# I79_024610 Protein transport protein Sec31A in Cricetulus griseus

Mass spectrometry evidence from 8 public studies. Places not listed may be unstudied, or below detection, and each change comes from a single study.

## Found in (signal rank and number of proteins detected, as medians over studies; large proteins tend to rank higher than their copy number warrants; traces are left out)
  CHO-K1 cells [#430 of 3000 (5 studies, 230 to 830)]
  V79 cells [#370 of 2200 (1 study)]
  CHO cells [#640 of 1100 (1 study)]
  CHO-K1GS cells [#1400 of 4700 (1 study)]

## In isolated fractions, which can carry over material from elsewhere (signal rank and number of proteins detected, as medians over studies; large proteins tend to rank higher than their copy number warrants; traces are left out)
  CHO cells, subcellular fractions pooled [#840 of 4600 (1 study)]